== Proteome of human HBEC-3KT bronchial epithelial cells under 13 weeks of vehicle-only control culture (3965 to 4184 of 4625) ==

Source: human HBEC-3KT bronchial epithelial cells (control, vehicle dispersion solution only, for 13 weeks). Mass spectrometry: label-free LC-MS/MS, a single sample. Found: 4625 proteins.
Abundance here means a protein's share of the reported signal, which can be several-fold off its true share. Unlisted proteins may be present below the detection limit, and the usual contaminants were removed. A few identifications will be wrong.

3965. NFYA  4 ppm
3966. TSPYL1  4 ppm
3967. N4BP1  4 ppm
3968. GTF3C2  4 ppm
3969. CNIH1  4 ppm
3970. NNT  4 ppm
3971. ARID2  3.9 ppm
3972. MEPCE  3.9 ppm
3973. ANO6  3.9 ppm
3974. HDAC7  3.9 ppm
3975. CCNT1  3.9 ppm
3976. TRIM4  3.9 ppm
3977. IRS1  3.9 ppm
3978. MEA1  3.9 ppm
3979. HEATR5B  3.9 ppm
3980. RNASET2  3.9 ppm
3981. PIK3C2A  3.9 ppm
3982. POLR2G  3.9 ppm
3983. KLC4  3.9 ppm
3984. AKT1S1  3.9 ppm
3985. ACAA2  3.9 ppm
3986. STRIP1  3.9 ppm
3987. TSEN34  3.9 ppm
3988. CERS6  3.9 ppm
3989. PPIP5K2  3.9 ppm
3990. IMPACT  3.9 ppm
3991. POLE  3.9 ppm
3992. PEG10  3.9 ppm
3993. RRAS2  3.9 ppm
3994. PDE4DIP  3.9 ppm
3995. PDRG1  3.9 ppm
3996. SRGAP1  3.9 ppm
3997. TEAD1/TEAD3  3.9 ppm
3998. RANBP10  3.9 ppm
3999. PRC1  3.9 ppm
4000. AHCYL2  3.9 ppm
4001. CMTR1  3.8 ppm
4002. COG6  3.8 ppm
4003. C8orf33  3.8 ppm
4004. PHF3  3.8 ppm
4005. HOOK2  3.8 ppm
4006. SLC25A15  3.8 ppm
4007. NR2F2  3.8 ppm
4008. MCM3AP  3.8 ppm
4009. C19orf25  3.8 ppm
4010. CDKAL1  3.8 ppm
4011. ASF1A  3.8 ppm
4012. SMG8  3.8 ppm
4013. NBAS  3.8 ppm
4014. CYP4F11  3.8 ppm
4015. KIF3A  3.8 ppm
4016. RPIA  3.7 ppm
4017. BIN1  3.7 ppm
4018. TCAF1  3.7 ppm
4019. SRPK2  3.7 ppm
4020. FSIP2  3.7 ppm
4021. HINT3  3.7 ppm
4022. STK3  3.7 ppm
4023. TOR1B  3.7 ppm
4024. VPS36  3.7 ppm
4025. ACYP1  3.7 ppm
4026. CLN5  3.7 ppm
4027. LPIN1  3.7 ppm
4028. FAM169A  3.7 ppm
4029. FAM120B  3.7 ppm
4030. PTPN13  3.7 ppm
4031. HSF1  3.7 ppm
4032. CNOT10  3.7 ppm
4033. ANKRD13A  3.7 ppm
4034. FYTTD1  3.7 ppm
4035. POLR2D  3.6 ppm
4036. TBK1  3.6 ppm
4037. MED15  3.6 ppm
4038. ZNG1A/ZNG1B/ZNG1C/…  3.6 ppm
4039. TRADD  3.6 ppm
4040. TSC2  3.6 ppm
4041. MAIP1  3.6 ppm
4042. FLAD1  3.6 ppm
4043. MECP2  3.6 ppm
4044. CEP43  3.6 ppm
4045. FAM107B  3.6 ppm
4046. TMEM30A  3.6 ppm
4047. CHAF1A  3.6 ppm
4048. MORC3  3.6 ppm
4049. PEX11B  3.5 ppm
4050. SYNE1  3.5 ppm
4051. AKT1  3.5 ppm
4052. CDC34  3.5 ppm
4053. SMG6  3.5 ppm
4054. RBM12B  3.5 ppm
4055. TP53RK  3.5 ppm
4056. EPS8L1  3.5 ppm
4057. STX18  3.5 ppm
4058. SRSF4  3.5 ppm
4059. SAA1/SAA2  3.5 ppm
4060. EYA3  3.5 ppm
4061. ACADSB  3.5 ppm
4062. NFXL1  3.5 ppm
4063. FOXO3  3.5 ppm
4064. PNPLA4  3.4 ppm
4065. RIMOC1  3.4 ppm
4066. TRAPPC5  3.4 ppm
4067. LDAH  3.4 ppm
4068. FOCAD  3.4 ppm
4069. RANBP6  3.4 ppm
4070. TMEM126A  3.4 ppm
4071. ZNF592  3.4 ppm
4072. MICU2  3.4 ppm
4073. TFIP11  3.4 ppm
4074. HSD17B7  3.4 ppm
4075. POLR1H  3.4 ppm
4076. PTGR3  3.4 ppm
4077. UIMC1  3.4 ppm
4078. RAB11FIP5  3.4 ppm
4079. MAPK3  3.4 ppm
4080. MTHFR  3.3 ppm
4081. LPCAT4  3.3 ppm
4082. RFX1  3.3 ppm
4083. GOLM2  3.3 ppm
4084. TIMM29  3.3 ppm
4085. SMARCA2  3.3 ppm
4086. CHMP1A  3.3 ppm
4087. ERCC5  3.3 ppm
4088. SPOUT1  3.3 ppm
4089. NOA1  3.3 ppm
4090. TTPAL  3.3 ppm
4091. ASPSCR1  3.3 ppm
4092. UBE4A  3.3 ppm
4093. HEATR6  3.3 ppm
4094. DYNC1I1  3.3 ppm
4095. FAM83A  3.3 ppm
4096. ZHX1  3.3 ppm
4097. PPIL2  3.3 ppm
4098. ITM2B  3.3 ppm
4099. EFEMP1  3.3 ppm
4100. SLC35F2  3.3 ppm
4101. PTDSS2  3.3 ppm
4102. EEF2K  3.2 ppm
4103. SIRT2  3.2 ppm
4104. DYNC2H1  3.2 ppm
4105. GALK2  3.2 ppm
4106. NFKBIB  3.2 ppm
4107. MTMR2  3.2 ppm
4108. WIPF2  3.2 ppm
4109. EHMT2  3.2 ppm
4110. RETREG2  3.2 ppm
4111. ITPR2  3.2 ppm
4112. DUS2  3.2 ppm
4113. TPRKB  3.2 ppm
4114. KIAA2013  3.2 ppm
4115. EXD2  3.2 ppm
4116. GRN  3.2 ppm
4117. TFAP2D  3.2 ppm
4118. CKS1B  3.1 ppm
4119. SMG7  3.1 ppm
4120. OCRL  3.1 ppm
4121. TOMM6  3.1 ppm
4122. KCMF1  3.1 ppm
4123. ZBTB7A  3.1 ppm
4124. IGFBP2  3.1 ppm
4125. DCBLD2  3.1 ppm
4126. EPHB4/EPHB3  3.1 ppm
4127. LEO1  3.1 ppm
4128. DDAH1  3 ppm
4129. ADGRG6  3 ppm
4130. VPS25  3 ppm
4131. GTF2E1  3 ppm
4132. SH2D4A  3 ppm
4133. QSOX2  3 ppm
4134. RAI1  3 ppm
4135. ELF1  3 ppm
4136. IL1B  3 ppm
4137. DAXX  3 ppm
4138. BCL2L1  3 ppm
4139. MGA  3 ppm
4140. SLC1A3  3 ppm
4141. POLR2M  3 ppm
4142. USP3  3 ppm
4143. ATRN  3 ppm
4144. PLXNB1  3 ppm
4145. STX16  3 ppm
4146. ZC3H7B  3 ppm
4147. ISG15  3 ppm
4148. HERC2  3 ppm
4149. THOC7  3 ppm
4150. PLCH1  3 ppm
4151. NUDT11/NUDT10  3 ppm
4152. GTF2E2  2.9 ppm
4153. CTSL  2.9 ppm
4154. MED23  2.9 ppm
4155. USE1  2.9 ppm
4156. MFGE8  2.9 ppm
4157. DHTKD1  2.9 ppm
4158. TDRD3  2.9 ppm
4159. ARIH2  2.9 ppm
4160. CEP250  2.9 ppm
4161. FTSJ1  2.9 ppm
4162. AAGAB  2.9 ppm
4163. ARMCX3  2.9 ppm
4164. ARHGEF35  2.9 ppm
4165. PTPN14  2.9 ppm
4166. CMTM6  2.9 ppm
4167. VPS18  2.9 ppm
4168. XPO6  2.9 ppm
4169. ANAPC5  2.9 ppm
4170. MSI2  2.9 ppm
4171. TAF6  2.9 ppm
4172. LAMB2  2.9 ppm
4173. CETN3  2.9 ppm
4174. TLK1  2.9 ppm
4175. RDH13  2.9 ppm
4176. CLP1  2.9 ppm
4177. ACOX3  2.9 ppm
4178. AKAP11  2.9 ppm
4179. FARP2  2.8 ppm
4180. WBP2  2.8 ppm
4181. TUT4  2.8 ppm
4182. TBC1D1  2.8 ppm
4183. KIF1B  2.8 ppm
4184. C6orf132  2.8 ppm